## 3-(3-Hydroxyphenyl)-3-hydroxypropanoic acid

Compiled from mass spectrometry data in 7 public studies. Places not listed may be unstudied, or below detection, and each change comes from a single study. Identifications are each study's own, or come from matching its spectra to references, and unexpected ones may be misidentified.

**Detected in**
* blood serum (Homo sapiens): 1 study
* blood plasma (Homo sapiens): 1 study
* feces (Homo sapiens): 1 study
* urine (Homo sapiens): 1 study
* 143B cells (Homo sapiens): 1 study
* 143B cells (Homo sapiens with Saccharomyces cerevisiae): 1 study
* liver (Macaca fascicularis): 1 study
* blood serum (Macaca fascicularis): 1 study
* hepatic portal vein serum (Macaca fascicularis): 1 study
* feces (Mus musculus): 1 study
* feces (Mus musculus with Limosilactobacillus reuteri): 1 study